# I79_001511 (Protein KIAA1967-like), Cricetulus griseus [G3GUY5]

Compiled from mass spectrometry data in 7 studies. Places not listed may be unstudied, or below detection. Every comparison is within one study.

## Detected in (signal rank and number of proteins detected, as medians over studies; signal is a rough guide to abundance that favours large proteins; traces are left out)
- CHO-K1GS cells [no. 430 of 4700 (1 study)]
- CHO-K1 cells [no. 450 of 3000 (5 studies, 240 to 1100)]
- V79 cells [no. 1400 of 2200 (1 study)]

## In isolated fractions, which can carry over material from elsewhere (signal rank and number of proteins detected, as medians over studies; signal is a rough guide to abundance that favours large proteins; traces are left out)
- CHO cells, subcellular fractions pooled [no. 780 of 4600 (1 study)]

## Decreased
- non-antibody-producing CHO-K1GS cells grown in shake-flask culture; stationary phase (168 h) vs exponential growth phase (96 h): 1.7-fold (n=4)